# Rattus norvegicus Scd1 (Acyl-CoA desaturase 1)

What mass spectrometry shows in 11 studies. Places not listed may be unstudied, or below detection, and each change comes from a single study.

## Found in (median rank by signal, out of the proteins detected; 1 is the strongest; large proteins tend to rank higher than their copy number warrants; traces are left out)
liver — no. 1400 of 4100 (3 studies, 1200 to 1400)
bone marrow mesenchymal stromal cells — no. 2000 of 7300 (1 study)
cortical neurons — no. 2600 of 4700 (1 study)
cultured neuronal cells — no. 3700 of 6300 (1 study)
heart primordium — no. 5000 of 7200 (1 study)

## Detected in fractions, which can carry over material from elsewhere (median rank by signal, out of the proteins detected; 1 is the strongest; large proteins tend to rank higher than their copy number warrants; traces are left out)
liver, microsomes — no. 530 of 5400 (1 study)

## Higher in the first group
bile acid diet (1% w/w, 10 days) vs control diet — colonic epithelial cells isolated from male Wistar Munich rats — 1.6x (n=5)
ZSF1 obese HFpEF vs WKY control — liver of rats — 3.3x (n=5)

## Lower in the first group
7-day myotubes vs undifferentiated myoblasts — membrane-enriched fraction of rat L6 myoblast cell line differentiated into myotubes — 2.3x (n=3)